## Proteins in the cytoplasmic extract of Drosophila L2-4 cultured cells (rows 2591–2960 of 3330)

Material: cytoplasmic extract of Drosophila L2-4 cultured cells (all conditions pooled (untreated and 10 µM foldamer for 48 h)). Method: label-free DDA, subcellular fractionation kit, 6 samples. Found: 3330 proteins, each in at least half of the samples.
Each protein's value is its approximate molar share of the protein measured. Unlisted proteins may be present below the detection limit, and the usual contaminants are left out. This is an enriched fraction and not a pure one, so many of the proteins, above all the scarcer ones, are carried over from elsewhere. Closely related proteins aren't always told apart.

| Rank | Gene | Name | Abundance (ppm) | Seen in |
| --- | --- | --- | --- | --- |
| 2591 | Nup93-2 | Nuclear pore protein | 4.4 | 6/6 |
| 2592 | Rab3GAP1 | Rab3 GTPase-activating protein catalytic subunit | 4.4 | 5/6 |
| 2593 | Dmc1 | Uncharacterized protein, isoform A | 4.4 | 5/6 |
| 2594 | ttm50 | Mitochondrial import inner membrane translocase subunit TIM50-C | 4.4 | 5/6 |
| 2595 | eap | 4-phosphopantetheinyl transferase | 4.4 | 4/6 |
| 2596 | CG5822 | LP22840p | 4.4 | 4/6 |
| 2597 | Gem4b/Glos/Gem4c | Gem-associated protein 4b | 4.4 | 4/6 |
| 2598 | Dmel\CG3163 | LD24355p | 4.4 | 5/6 |
| 2599 | clone | Titin | 4.4 | 5/6 |
| 2600 | crp | Activator protein 4 | 4.4 | 5/6 |
| 2601 | l(2)SH0542 | IP20706p | 4.3 | 3/6 |
| 2602 | barc | Barricade, isoform A | 4.3 | 3/6 |
| 2603 | QIL1 | MICOS complex subunit MIC13 homolog QIL1 | 4.3 | 4/6 |
| 2604 | Dmel\CG30059 | SD03412p | 4.3 | 5/6 |
| 2605 | ima | LD36653p | 4.3 | 4/6 |
| 2606 | PP2C | GM14138p | 4.3 | 6/6 |
| 2607 | Spx | Splicing factor 3B subunit 4 | 4.3 | 4/6 |
| 2608 | FRG1 | Protein FRG1 homolog | 4.3 | 4/6 |
| 2609 | ND-B12 | Complex I-B12 | 4.3 | 3/6 |
| 2610 | dsh | Segment polarity protein dishevelled | 4.3 | 6/6 |
| 2611 | Cpes | Ceramide phosphoethanolamine synthase | 4.3 | 5/6 |
| 2612 | Cchl | Holocytochrome c-type synthase | 4.2 | 4/6 |
| 2613 | Prp38 | Pre-mRNA-splicing factor 38 | 4.2 | 4/6 |
| 2614 | Nnf1a | Nnf1a | 4.2 | 5/6 |
| 2615 | Dmel\CG9581 | GH19483p | 4.2 | 4/6 |
| 2616 | Dmel\CG1227 | non-specific serine/threonine protein kinase | 4.2 | 5/6 |
| 2617 | Dmel\CG34228 | HDC05827 | 4.2 | 3/6 |
| 2618 | Zwilch | Protein zwilch | 4.2 | 5/6 |
| 2619 | wol | Dolichyl-phosphate beta-glucosyltransferase | 4.2 | 4/6 |
| 2620 | Pitslre | Serine/threonine-protein kinase PITSLRE | 4.2 | 4/6 |
| 2621 | CG1737-RA | Uncharacterized protein, isoform C | 4.2 | 5/6 |
| 2622 | Argk2 | Arginine kinase | 4.2 | 3/6 |
| 2623 | ND-42 | NADH dehydrogenase [ubiquinone] 1 alpha subcomplex subunit 10, mitochondrial | 4.2 | 5/6 |
| 2624 | Cul5 | Cullin 5 | 4.2 | 5/6 |
| 2625 | FBgn | CG6094 protein | 4.2 | 3/6 |
| 2626 | Dmel\CG1105 | LD44267p | 4.2 | 5/6 |
| 2627 | AlaRS-m | Alanine--tRNA ligase, mitochondrial | 4.2 | 4/6 |
| 2628 | Bap60 | Brahma-associated protein of 60 kDa | 4.1 | 5/6 |
| 2629 | Dmel\CG8300 | LP10445p | 4.1 | 3/6 |
| 2630 | Sf3b1 | Splicing factor 3b subunit 1, isoform A | 4.1 | 6/6 |
| 2631 | ref(2)P | Protein ref(2)P | 4.1 | 4/6 |
| 2632 | Rai1 | Decapping and exoribonuclease protein Rai1 | 4.1 | 5/6 |
| 2633 | coil | Coilin | 4.1 | 5/6 |
| 2634 | Ugt35A1 | LD21102p | 4.1 | 5/6 |
| 2635 | AC | GH08173p | 4.1 | 5/6 |
| 2636 | Pxn | Peroxidasin | 4.1 | 5/6 |
| 2637 | Srp54 | LD29830p | 4 | 5/6 |
| 2638 | mRpL27 | Mitochondrial ribosomal protein L27, isoform A | 4 | 4/6 |
| 2639 | bark | Protein bark beetle | 4 | 6/6 |
| 2640 | hzg | Phosphatase Herzog | 4 | 5/6 |
| 2641 | l(3)72Dn | FI05332p | 4 | 5/6 |
| 2642 | CG15187 | Uncharacterized protein, isoform C | 4 | 5/6 |
| 2643 | CG3107 | Presequence protease, mitochondrial | 4 | 5/6 |
| 2644 | Hexim | Hexamethylene bisacetamide inducible, isoform A | 4 | 3/6 |
| 2645 | mRpS31 | 28S ribosomal protein S31, mitochondrial | 4 | 5/6 |
| 2646 | Sec71 | LD29171p | 4 | 5/6 |
| 2647 | anon-WO0140519.201 | LD40944p | 4 | 5/6 |
| 2648 | ClpX | Caseinolytic protease chaperone subunit, isoform A | 4 | 5/6 |
| 2649 | Pex14 | Peroxisomal membrane protein PEX14 | 4 | 5/6 |
| 2650 | Usp30 | Ubiquitin carboxyl-terminal hydrolase 30 homolog | 4 | 3/6 |
| 2651 | wcd | U3 small nucleolar RNA-associated protein 18 homolog | 4 | 5/6 |
| 2652 | CG14184-RB | Late endosomal/lysosomal adaptor and MAPK and MTOR activator 1 | 4 | 3/6 |
| 2653 | BcDNA:AT30027 | FI08349p | 4 | 5/6 |
| 2654 | kis | FI24801p1 | 4 | 6/6 |
| 2655 | PIG-T | Phosphatidylinositol glycan anchor biosynthesis class T | 4 | 5/6 |
| 2656 | Sting | Stimulator of interferon genes protein homolog | 4 | 4/6 |
| 2657 | Dmel\CG3995 | Regulatory protein zeste | 3.9 | 4/6 |
| 2658 | CG12258 | LD33178p | 3.9 | 5/6 |
| 2659 | Sry-delta | Serendipity locus protein delta | 3.9 | 4/6 |
| 2660 | Dmel\CG9300 | Nucleolar protein 11 | 3.9 | 5/6 |
| 2661 | Dmel\CG17712 | BcDNA.GH03377 | 3.9 | 5/6 |
| 2662 | Dmel\CG3803 | RE54691p | 3.9 | 4/6 |
| 2663 | Mink | LD43724p | 3.9 | 5/6 |
| 2664 | bsd | non-specific serine/threonine protein kinase | 3.9 | 5/6 |
| 2665 | Ulp1 | GH15225p | 3.9 | 4/6 |
| 2666 | mRpL2 | Mitochondrial ribosomal protein L2 | 3.9 | 5/6 |
| 2667 | CDC40 | Pre-mRNA-processing factor 17 | 3.9 | 3/6 |
| 2668 | hyx | Hyrax | 3.9 | 4/6 |
| 2669 | Sptr | Sepiapterin reductase | 3.9 | 5/6 |
| 2670 | sub | Kinesin-like protein subito | 3.9 | 4/6 |
| 2671 | Cog1 | Conserved oligomeric Golgi complex subunit 1 | 3.8 | 5/6 |
| 2672 | Cog8 | Conserved oligomeric Golgi complex subunit 8 | 3.8 | 5/6 |
| 2673 | Dmel\CG4004 | FI04012p | 3.8 | 5/6 |
| 2674 | Npc1a | Niemann-Pick type C-1a, isoform E | 3.8 | 5/6 |
| 2675 | woc | Without children, isoform D | 3.8 | 6/6 |
| 2676 | pum | Maternal protein pumilio | 3.8 | 5/6 |
| 2677 | Arfrp1 | ADP-ribosylation factor related protein 1 | 3.8 | 3/6 |
| 2678 | Rok | Non-specific serine/threonine protein kinase | 3.8 | 5/6 |
| 2679 | D19B | D19B | 3.8 | 5/6 |
| 2680 | l(2)37Bb | FAD-dependent oxidoreductase domain-containing protein 1 homolog | 3.8 | 6/6 |
| 2681 | Smg5 | LD36341p | 3.8 | 5/6 |
| 2682 | CG7441-RA | Tryptophanyl-tRNA synthetase | 3.8 | 4/6 |
| 2683 | mRpL43 | Mitochondrial ribosomal protein L43 | 3.8 | 5/6 |
| 2684 | Dmel\CG1635 | LD44914p | 3.8 | 4/6 |
| 2685 | papi | Tudor and KH domain-containing protein homolog | 3.7 | 4/6 |
| 2686 | Rrp45 | Exosome complex component RRP45 | 3.7 | 4/6 |
| 2687 | Dmel\CG2931 | RNA-binding motif protein 42 | 3.7 | 3/6 |
| 2688 | rad50 | DNA repair protein RAD50 | 3.7 | 5/6 |
| 2689 | Atg7 | Ubiquitin-like modifier-activating enzyme ATG7 | 3.7 | 5/6 |
| 2690 | CG9561 | SD20656p | 3.7 | 5/6 |
| 2691 | vap | GH13542p | 3.7 | 5/6 |
| 2692 | Dmel\CG8839 | LD05247p | 3.7 | 5/6 |
| 2693 | CG5645 | Protein KRI1 homolog | 3.7 | 5/6 |
| 2694 | RpI1 | DNA-directed RNA polymerase I subunit RPA1 | 3.7 | 6/6 |
| 2695 | LanB2 | Laminin subunit gamma-1 | 3.7 | 5/6 |
| 2696 | mRpL10 | Large ribosomal subunit protein uL10m | 3.7 | 3/6 |
| 2697 | KrT95D | Krueppel target at 95D, isoform A | 3.7 | 5/6 |
| 2698 | CG2909 | ADP-ribosylarginine hydrolase CG2909 | 3.7 | 6/6 |
| 2699 | Tsp42Ea | Tetraspanin | 3.7 | 3/6 |
| 2700 | ND-20 | Probable NADH dehydrogenase [ubiquinone] iron-sulfur protein 7, mitochondrial | 3.6 | 5/6 |
| 2701 | Su(P) | Microsomal prostaglandin E synthase 2 | 3.6 | 4/6 |
| 2702 | Taf2 | Transcription initiation factor TFIID subunit 2 | 3.6 | 4/6 |
| 2703 | CG8611 | Probable ATP-dependent RNA helicase CG8611 | 3.6 | 5/6 |
| 2704 | BubR1 | Bub1-related kinase | 3.6 | 5/6 |
| 2705 | CG5543 | Gastrulation defective protein 1 homolog | 3.6 | 5/6 |
| 2706 | Cap-D2 | Condensin complex subunit 1 | 3.6 | 5/6 |
| 2707 | Dmel\CG11180 | Uncharacterized protein, isoform A | 3.6 | 5/6 |
| 2708 | ATPsynE | ATP synthase subunit e, mitochondrial | 3.6 | 3/6 |
| 2709 | ND-24 | NADH dehydrogenase (Ubiquinone) 24 kDa subunit, isoform A | 3.6 | 3/6 |
| 2710 | Dmel\CG17249 | LD14179p | 3.6 | 4/6 |
| 2711 | slmb | LD08669p | 3.6 | 4/6 |
| 2712 | scny | Ubiquitin carboxyl-terminal hydrolase 36 | 3.6 | 5/6 |
| 2713 | polybromo | Polybromo | 3.6 | 6/6 |
| 2714 | Dmel\CG2065 | NADP-retinol dehydrogenase | 3.6 | 4/6 |
| 2715 | rnh1 | Ribonuclease H1 | 3.6 | 5/6 |
| 2716 | scrib | Protein lap4 | 3.6 | 5/6 |
| 2717 | Arglu1 | Arginine and glutamate-rich protein 1 | 3.6 | 3/6 |
| 2718 | Dmel\CG1637 | Purple acid phosphatase | 3.5 | 5/6 |
| 2719 | Atu | Another transcription unit protein | 3.5 | 5/6 |
| 2720 | GCC185 | FI04457p | 3.5 | 5/6 |
| 2721 | Dmel\CG8043 | GH14121p | 3.5 | 4/6 |
| 2722 | Dmel\CG9706 | FI21241p1 | 3.5 | 4/6 |
| 2723 | Clamp | Transcription factor Clamp | 3.5 | 5/6 |
| 2724 | Tdp1 | Tyrosyl-DNA phosphodiesterase 1 | 3.5 | 6/6 |
| 2725 | MBD-R2 | Protein MBD-R2 | 3.5 | 5/6 |
| 2726 | Dmel\CG34150 | Complex III assembly factor LYRM7 | 3.4 | 3/6 |
| 2727 | Ack-like | Activated Cdc42 kinase-like | 3.4 | 4/6 |
| 2728 | LTV1 | Protein LTV1 homolog | 3.4 | 4/6 |
| 2729 | salsa | RNA helicase aquarius | 3.4 | 6/6 |
| 2730 | Polr1F | RNA polymerase I subunit F | 3.4 | 5/6 |
| 2731 | CG10517 | Terminal ADP-ribose protein glycohydrolase 2, isoform C | 3.4 | 3/6 |
| 2732 | Motor | Protein movement modulator | 3.4 | 4/6 |
| 2733 | Heatr1 | HEAT repeat-containing protein 1 homolog | 3.4 | 6/6 |
| 2734 | mRpL9 | Large ribosomal subunit protein bL9m | 3.4 | 4/6 |
| 2735 | Dmel\CG2076 | RH72958p | 3.4 | 4/6 |
| 2736 | Patronin | Patronin | 3.4 | 5/6 |
| 2737 | jtb | Jetboil | 3.4 | 3/6 |
| 2738 | Dmel\CG11309 | GH24315p | 3.4 | 4/6 |
| 2739 | CG1789 | Probable U3 small nucleolar RNA-associated protein 11 | 3.4 | 4/6 |
| 2740 | Edc3 | Enhancer of mRNA-decapping protein 3 | 3.4 | 4/6 |
| 2741 | atms | RNA polymerase II-associated factor 1 homolog | 3.4 | 5/6 |
| 2742 | CG7194 | Cyclic GMP-AMP synthase-like protein | 3.4 | 4/6 |
| 2743 | EP(2)2054 | RNA helicase | 3.3 | 6/6 |
| 2744 | feo | Fascetto | 3.3 | 5/6 |
| 2745 | Liprin-beta | AT31531p | 3.3 | 3/6 |
| 2746 | Dmel\CG8187 | LD35843p | 3.3 | 5/6 |
| 2747 | Dmel\CG3335 | RRM domain-containing protein | 3.3 | 5/6 |
| 2748 | tst | LD23303p | 3.3 | 5/6 |
| 2749 | Ku80 | ATP-dependent DNA helicase II subunit 2 | 3.3 | 5/6 |
| 2750 | mTTF | Transcription termination factor, mitochondrial | 3.3 | 4/6 |
| 2751 | Dus1 | tRNA-dihydrouridine(16/17) synthase [NAD(P)(+)]-like | 3.3 | 5/6 |
| 2752 | Hmgcl | Hydroxymethylglutaryl-CoA lyase | 3.2 | 4/6 |
| 2753 | TyrRS-m | Tyrosine--tRNA ligase, mitochondrial | 3.2 | 5/6 |
| 2754 | Panx | Protein panoramix | 3.2 | 4/6 |
| 2755 | Hpr1 | Hpr1 | 3.2 | 6/6 |
| 2756 | mRpL1 | Large ribosomal subunit protein uL1m | 3.2 | 3/6 |
| 2757 | CG5969 | Vacuolar ATPase assembly integral membrane protein VMA21 homolog | 3.2 | 4/6 |
| 2758 | Dmel\CG9205 | LD10220p | 3.2 | 3/6 |
| 2759 | Smu1 | WD40 repeat-containing protein SMU1 | 3.2 | 4/6 |
| 2760 | CstF-64 | Cleavage stimulation factor 64 kD subunit | 3.2 | 5/6 |
| 2761 | Fcp1 | RNA polymerase II subunit A C-terminal domain phosphatase | 3.2 | 5/6 |
| 2762 | cactin | Splicing factor Cactin | 3.2 | 6/6 |
| 2763 | Top3beta | DNA topoisomerase 3-beta | 3.2 | 5/6 |
| 2764 | fliI | Protein flightless-1 | 3.2 | 5/6 |
| 2765 | Src64B | Tyrosine-protein kinase Src64B | 3.2 | 4/6 |
| 2766 | Sin | Sex-lethal interactor, isoform C | 3.2 | 5/6 |
| 2767 | Tim23 | SD19278p | 3.1 | 3/6 |
| 2768 | Pi3K21B | Pi3K21B, isoform B | 3.1 | 5/6 |
| 2769 | Dmel\CG2875 | LD21615p | 3.1 | 5/6 |
| 2770 | Cftr | CF transmembrane conductance regulator, isoform A | 3.1 | 5/6 |
| 2771 | Tsp | GH27479p | 3.1 | 4/6 |
| 2772 | mrj | DnaJ-related co-chaperone MRJ | 3.1 | 5/6 |
| 2773 | Trabd | RE12073p | 3.1 | 5/6 |
| 2774 | Tim14 | Mitochondrial import inner membrane translocase subunit TIM14 | 3.1 | 3/6 |
| 2775 | E(bx) | Nucleosome-remodeling factor subunit NURF301 | 3.1 | 5/6 |
| 2776 | Mettl2 | tRNA N(3)-methylcytidine methyltransferase Mettl2 | 3.1 | 4/6 |
| 2777 | kuz | ADAM10 endopeptidase | 3.1 | 5/6 |
| 2778 | JhI-21 | Amino acid transporter protein JHI-21 | 3.1 | 4/6 |
| 2779 | NitFhit | Nitrilase and fragile histidine triad fusion protein NitFhit | 3.1 | 5/6 |
| 2780 | mmy | Mummy, isoform B | 3.1 | 4/6 |
| 2781 | mbm | Protein mushroom body miniature | 3.1 | 4/6 |
| 2782 | betaTub85D | Tubulin beta-2 chain | 3 | 3/6 |
| 2783 | CG9776 | Zinc finger matrin-type protein CG9776 | 3 | 5/6 |
| 2784 | Sec15 | Exocyst complex component 6 | 3 | 4/6 |
| 2785 | NtR | NtR, isoform B | 3 | 5/6 |
| 2786 | Dmel\CG8461 | rRNA biogenesis protein RRP36 | 3 | 4/6 |
| 2787 | Dmel\CG1907 | Mitochondrial 2-oxoglutarate/malate carrier protein | 3 | 4/6 |
| 2788 | Pnn | Pinin, isoform A | 3 | 3/6 |
| 2789 | Dmel\CG7139 | Smr domain-containing protein | 3 | 3/6 |
| 2790 | Dmel\CG7600 | Protein FAM91A1 | 3 | 5/6 |
| 2791 | Dmel\CG2063 | LP07727p | 3 | 3/6 |
| 2792 | mnb | Serine/threonine-protein kinase minibrain | 3 | 5/6 |
| 2793 | CRAT | Carnitine O-Acetyl-Transferase, isoform E | 3 | 5/6 |
| 2794 | chico | Insulin receptor substrate 1 | 3 | 5/6 |
| 2795 | DCTN4-p62 | Dynactin 4, p62 subunit | 3 | 4/6 |
| 2796 | alc | Alicorn, isoform B | 3 | 4/6 |
| 2797 | Dmel\CG2924 | LD28546p | 2.9 | 3/6 |
| 2798 | Grip84 | Gamma-tubulin complex component 2 homolog | 2.9 | 5/6 |
| 2799 | GalT4 | LD29807p | 2.9 | 4/6 |
| 2800 | CG6479-RB | Uncharacterized protein, isoform C | 2.9 | 5/6 |
| 2801 | Ufd4 | E3 ubiquitin-protein ligase Ufd4 | 2.9 | 5/6 |
| 2802 | PolE1 | DNA polymerase epsilon catalytic subunit 1 | 2.9 | 6/6 |
| 2803 | Srrm234 | Serine-arginine repetitive matrix 2/3/4, isoform A | 2.9 | 5/6 |
| 2804 | BcDNA:GH03108 | DnaJ homolog subfamily C member 21 | 2.9 | 5/6 |
| 2805 | IKKbeta | Inhibitor of nuclear factor kappa-B kinase subunit beta | 2.9 | 5/6 |
| 2806 | Eaf6 | Chromatin modification-related protein MEAF6 | 2.9 | 3/6 |
| 2807 | PTPMT1 | Phosphatidylglycerophosphatase and protein-tyrosine phosphatase 1 | 2.9 | 3/6 |
| 2808 | Tret1 | Trehalose transporter 1 | 2.8 | 5/6 |
| 2809 | CG5608-RA | Protein VAC14 homolog | 2.8 | 5/6 |
| 2810 | shu | Inactive peptidyl-prolyl cis-trans isomerase shutdown | 2.8 | 3/6 |
| 2811 | SPoCk | Calcium-transporting ATPase | 2.8 | 4/6 |
| 2812 | Vang | Vang-like protein | 2.8 | 4/6 |
| 2813 | 4E-T | Eukaryotic translation initiation factor 4E transporter | 2.8 | 5/6 |
| 2814 | Dmel\CG9356 | GH05665p | 2.8 | 3/6 |
| 2815 | Adf1 | Transcription factor Adf-1 | 2.8 | 3/6 |
| 2816 | kz | Probable ATP-dependent RNA helicase kurz | 2.8 | 6/6 |
| 2817 | csw | Tyrosine-protein phosphatase corkscrew | 2.8 | 5/6 |
| 2818 | CG1295 | Uncharacterized protein, isoform C | 2.8 | 5/6 |
| 2819 | Sec3 | Exocyst complex component 1 | 2.8 | 5/6 |
| 2820 | Polr3D | FI04119p | 2.8 | 4/6 |
| 2821 | mei-38 | FI07204p | 2.7 | 3/6 |
| 2822 | cno | Canoe, isoform C | 2.7 | 6/6 |
| 2823 | mdlc | CG4973 protein | 2.7 | 4/6 |
| 2824 | cos | Kinesin-like protein costa | 2.7 | 5/6 |
| 2825 | EG:25E8.3 | U3 small nucleolar RNA-associated protein 15 homolog | 2.7 | 5/6 |
| 2826 | Dnaaf5 | Dynein axonemal assembly factor 5 | 2.7 | 5/6 |
| 2827 | ABCB7 | ATP binding cassette subfamily B member 7, isoform B | 2.7 | 5/6 |
| 2828 | PNKP | FI07206p | 2.7 | 3/6 |
| 2829 | sowah | LD31582p | 2.7 | 4/6 |
| 2830 | mRpL49 | Large ribosomal subunit protein mL49 | 2.7 | 4/6 |
| 2831 | Dmel\CG1847 | HL02936p | 2.7 | 3/6 |
| 2832 | hob | Protein hobbit | 2.7 | 5/6 |
| 2833 | Hexo2 | Beta-N-acetylhexosaminidase | 2.7 | 4/6 |
| 2834 | Dmel\CG8468 | SD10469p | 2.7 | 5/6 |
| 2835 | l(2)37Cb | RNA helicase | 2.6 | 4/6 |
| 2836 | Tti1 | Uncharacterized protein | 2.6 | 5/6 |
| 2837 | Nup153 | Nuclear pore complex protein Nup153 | 2.6 | 6/6 |
| 2838 | Dmel\CG17068 | LP10161p | 2.6 | 5/6 |
| 2839 | BP1006 | Adenosine 5'-monophosphoramidase HINT3 | 2.6 | 4/6 |
| 2840 | brat | Protein brain tumor | 2.6 | 5/6 |
| 2841 | wapl | Protein wings apart-like | 2.6 | 5/6 |
| 2842 | Dmel\CG13126 | RE01590p | 2.6 | 4/6 |
| 2843 | Dmel\CG17597 | propanoyl-CoA C-acyltransferase | 2.6 | 5/6 |
| 2844 | RhoGAPp190 | Rho GTPase-activating protein 190 | 2.6 | 3/6 |
| 2845 | Ugt36A1 | IP04436p | 2.6 | 5/6 |
| 2846 | Mt2 | Methyltransferase 2, isoform C | 2.6 | 4/6 |
| 2847 | kug | Fat-like cadherin-related tumor suppressor homolog | 2.6 | 6/6 |
| 2848 | Nipped-B | Nipped-B protein | 2.6 | 6/6 |
| 2849 | ND-39 | NADH dehydrogenase (Ubiquinone) 39 kDa subunit, isoform A | 2.6 | 5/6 |
| 2850 | PhKgamma | Phosphorylase kinase | 2.5 | 3/6 |
| 2851 | galectin | Galectin | 2.5 | 4/6 |
| 2852 | anon-21Ca | RE22315p | 2.5 | 3/6 |
| 2853 | OstStt3 | Dolichyl-diphosphooligosaccharide--protein glycotransferase | 2.5 | 5/6 |
| 2854 | esc | Polycomb protein esc | 2.5 | 5/6 |
| 2855 | Dpck | Dephospho-CoA kinase | 2.5 | 3/6 |
| 2856 | Glg1 | Golgi complex-localized glycoprotein 1, isoform A | 2.5 | 5/6 |
| 2857 | fzy | Cell division cycle protein 20 homolog | 2.5 | 3/6 |
| 2858 | Dmel\CG2059 | sn-1-specific diacylglycerol lipase ABHD11 | 2.5 | 5/6 |
| 2859 | Sec10 | Exocyst complex component 5 | 2.5 | 5/6 |
| 2860 | Cdc16 | Cell division cycle 16 | 2.5 | 5/6 |
| 2861 | cmtr2 | Cap-specific mRNA (nucleoside-2'-O-)-methyltransferase 2 | 2.5 | 5/6 |
| 2862 | BRWD3 | BRWD3 | 2.5 | 6/6 |
| 2863 | Orc2 | Origin recognition complex subunit 2 | 2.5 | 4/6 |
| 2864 | Exo84 | Exocyst complex component 8 | 2.5 | 4/6 |
| 2865 | Dmel\CG7556 | GH07340p | 2.5 | 3/6 |
| 2866 | thoc7 | THO complex protein 7 | 2.5 | 3/6 |
| 2867 | Eip63E | Ecdysone-induced protein 63E, isoform H | 2.4 | 5/6 |
| 2868 | Aats-pro | Prolyl-tRNA synthetase | 2.4 | 5/6 |
| 2869 | Dmel\CG1951 | LD39455p | 2.4 | 5/6 |
| 2870 | Dmel\CG16812 | LD36945p | 2.4 | 4/6 |
| 2871 | NC2beta | Protein Dr1 | 2.4 | 3/6 |
| 2872 | BcDNA.GH04978 | PRP4 pre-mRNA-processing factor 4 homolog | 2.4 | 4/6 |
| 2873 | Dmac2 | Distal membrane arm assembly component 2 | 2.4 | 4/6 |
| 2874 | Dmel\CG3702 | LP05054p | 2.4 | 5/6 |
| 2875 | CG5316 | Aprataxin-like protein | 2.4 | 5/6 |
| 2876 | DmP29 | LD24657p | 2.4 | 4/6 |
| 2877 | Hyccin | GH21176p | 2.4 | 5/6 |
| 2878 | Ppcdc | Phosphopantothenoylcysteine decarboxylase | 2.4 | 3/6 |
| 2879 | NiPp1 | Nuclear inhibitor of protein phosphatase 1 | 2.4 | 3/6 |
| 2880 | CycB | G2/mitotic-specific cyclin-B | 2.3 | 4/6 |
| 2881 | Dmel\CG1344 | Uncharacterized protein, isoform A | 2.3 | 5/6 |
| 2882 | Mbs | Myosin binding subunit, isoform N | 2.3 | 5/6 |
| 2883 | Mvl | Protein Malvolio | 2.3 | 4/6 |
| 2884 | Dmel\CG5112 | LD38433p | 2.3 | 4/6 |
| 2885 | mbt | Serine/threonine-protein kinase PAK mbt | 2.3 | 3/6 |
| 2886 | Sulf1 | Extracellular sulfatase SULF-1 homolog | 2.3 | 4/6 |
| 2887 | mRpS7 | Small ribosomal subunit protein uS7m | 2.3 | 3/6 |
| 2888 | Phf7 | LD43541p | 2.3 | 3/6 |
| 2889 | Dbp21E2 | DEAD box protein 21E2 | 2.3 | 4/6 |
| 2890 | L |  | 2.3 | 3/6 |
| 2891 | Dmel\CG3198 | RH42690p | 2.3 | 5/6 |
| 2892 | Slimp | Serine--tRNA synthetase-like protein Slimp | 2.3 | 3/6 |
| 2893 | G9a | G9a, isoform A | 2.3 | 3/6 |
| 2894 | Polr3C | DNA-directed RNA polymerase III subunit RPC3 | 2.3 | 4/6 |
| 2895 | waw | Translation factor waclaw, mitochondrial | 2.2 | 4/6 |
| 2896 | l(3)03670 | Coiled-coil-helix-coiled-coil-helix domain containing 3 | 2.2 | 4/6 |
| 2897 | Usp47 | Ubiquitin carboxyl-terminal hydrolase 47 | 2.2 | 3/6 |
| 2898 | Dmel\CG6833 | RNA exonuclease 4 | 2.2 | 5/6 |
| 2899 | Pex11 | Peroxin 11 | 2.2 | 4/6 |
| 2900 | Ctl2 | Choline transporter-like 2 | 2.2 | 4/6 |
| 2901 | osa | Trithorax group protein osa | 2.2 | 5/6 |
| 2902 | Ctr9 | Ctr9, isoform A | 2.2 | 4/6 |
| 2903 | car | Vacuolar protein sorting-associated protein 33A | 2.2 | 5/6 |
| 2904 | Plod | Procollagen-lysine,2-oxoglutarate 5-dioxygenase | 2.2 | 3/6 |
| 2905 | ldbr | Lariat debranching enzyme | 2.2 | 3/6 |
| 2906 | hrm | Hermes, isoform A | 2.2 | 5/6 |
| 2907 | Dmel\CG5664 | RE31086p | 2.2 | 5/6 |
| 2908 | ncm | Pre-mRNA-splicing factor CWC22 homolog | 2.2 | 5/6 |
| 2909 | BuGZ | Bub3 interacting GLEBS and zinc finger domain protein, isoform A | 2.2 | 4/6 |
| 2910 | Dmel\CG11396 | RE19263p | 2.2 | 5/6 |
| 2911 | Taf6 | Transcription initiation factor TFIID subunit 6 | 2.1 | 5/6 |
| 2912 | CG10336 | Protein TIPIN homolog | 2.1 | 3/6 |
| 2913 | Rbsn-5 | LD29542p | 2.1 | 5/6 |
| 2914 | CG9947-RA | Cell cycle control protein 50A | 2.1 | 3/6 |
| 2915 | Dmel\CG7071 | RE40914p | 2.1 | 4/6 |
| 2916 | Dmel\CG17652 | rRNA-processing protein UTP23 homolog | 2.1 | 3/6 |
| 2917 | CG8202 | VPS35 endosomal protein sorting factor-like | 2.1 | 5/6 |
| 2918 | Ehbp1 | Eps15 homology domain containing protein-binding protein 1, isoform G | 2.1 | 4/6 |
| 2919 | tho2 | THO complex subunit 2 | 2.1 | 5/6 |
| 2920 | Dmel\CG6454 | Uncharacterized protein, isoform D | 2.1 | 5/6 |
| 2921 | CG8414 | Polynucleotide 5'-hydroxyl-kinase NOL9 | 2.1 | 4/6 |
| 2922 | dnt | Tyrosine-protein kinase Dnt | 2.1 | 4/6 |
| 2923 | TfIIEalpha | Transcription initiation factor IIE subunit alpha | 2.1 | 3/6 |
| 2924 | gfzf | GST-containing FLYWCH zinc-finger protein | 2 | 5/6 |
| 2925 | velo | LD44235p | 2 | 3/6 |
| 2926 | Brf | B-related factor 1 | 2 | 4/6 |
| 2927 | Cpsf100 | Probable cleavage and polyadenylation specificity factor subunit 2 | 2 | 4/6 |
| 2928 | Dmel\CG3520 | FI21439p1 | 2 | 5/6 |
| 2929 | whd | Carnitine O-palmitoyltransferase | 2 | 5/6 |
| 2930 | fs(1)N | Solute carrier family 12 member 8 | 2 | 3/6 |
| 2931 | dgt4 | Augmin complex subunit dgt4 | 2 | 3/6 |
| 2932 | CT19169 | GH09241p | 2 | 4/6 |
| 2933 | Git | ARF GTPase-activating protein Git | 2 | 4/6 |
| 2934 | pog | Smog, isoform B | 2 | 5/6 |
| 2935 | RN-tre | Related to the N terminus of tre oncogene, isoform B | 2 | 5/6 |
| 2936 | Mau2 | MAU2 chromatid cohesion factor homolog | 2 | 4/6 |
| 2937 | CG3884 | RE21371p | 2 | 5/6 |
| 2938 | AIF | Putative apoptosis-inducing factor 1, mitochondrial | 2 | 5/6 |
| 2939 | SMC1 | Structural maintenance of chromosomes protein | 1.9 | 5/6 |
| 2940 | Gs1 | Glutamine synthetase 1, mitochondrial | 1.9 | 4/6 |
| 2941 | sip3 | E3 ubiquitin-protein ligase HRD1 | 1.9 | 4/6 |
| 2942 | GstT3 | Glutathione S transferase T3, isoform A | 1.9 | 4/6 |
| 2943 | MED17 | Mediator of RNA polymerase II transcription subunit 17 | 1.9 | 4/6 |
| 2944 | Dmel\CG7728 | LD38375p | 1.9 | 4/6 |
| 2945 | Spf45 | Splicing factor 45 | 1.9 | 3/6 |
| 2946 | Brat1 | Integrator complex assembly factor Brat1 | 1.9 | 5/6 |
| 2947 | Crag | DENN domain-containing protein Crag | 1.9 | 5/6 |
| 2948 | abo | Abnormal oocyte | 1.9 | 4/6 |
| 2949 | zfh1 | Zinc finger protein 1 | 1.9 | 4/6 |
| 2950 | NdufAF4 | NADH dehydrogenase [ubiquinone] 1 alpha subcomplex assembly factor 4 | 1.9 | 3/6 |
| 2951 | Dmel\CG10194 | GH04973p | 1.9 | 4/6 |
| 2952 | Dmel\CG1582 | Putative ATP-dependent RNA helicase DHX57 | 1.9 | 6/6 |
| 2953 | Dmel\CG8547 | Uncharacterized protein, isoform C | 1.9 | 4/6 |
| 2954 | aux | Auxilin, isoform C | 1.9 | 5/6 |
| 2955 | Dmel\CG10195 | RE56218p | 1.9 | 3/6 |
| 2956 | CG10057 | LD36051p | 1.9 | 5/6 |
| 2957 | Dhc1 | Uncharacterized protein, isoform E | 1.9 | 6/6 |
| 2958 | daed | Daedalus, isoform B | 1.9 | 3/6 |
| 2959 | AlkB | AlkB, isoform A | 1.9 | 3/6 |
| 2960 | PRL-1 | PRL-1 phosphatase | 1.8 | 3/6 |